BT_3515 – Putatuve glycosylhydrolase in Bacteroides thetaiotaomicron [Q8A1Z3]

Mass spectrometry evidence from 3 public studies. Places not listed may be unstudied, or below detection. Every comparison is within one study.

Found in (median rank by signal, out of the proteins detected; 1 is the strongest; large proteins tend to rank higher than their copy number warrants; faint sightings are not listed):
cultured cells: #1400 of 2000 (2 studies, 1300 to 1500)

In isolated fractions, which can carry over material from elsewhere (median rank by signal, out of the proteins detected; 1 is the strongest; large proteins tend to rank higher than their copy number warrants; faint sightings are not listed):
cultured cells, membranes: #400 of 3200 (1 study)

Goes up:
rokA (glucokinase) deletion vs wild type, in whole cells of Bacteroides thetaiotaomicron VPI-5482: 1.8x (n=5)
rokA deletion in ppGpp0 background vs ppGpp0 alone, in whole cells of Bacteroides thetaiotaomicron VPI-5482: 2x (n=6)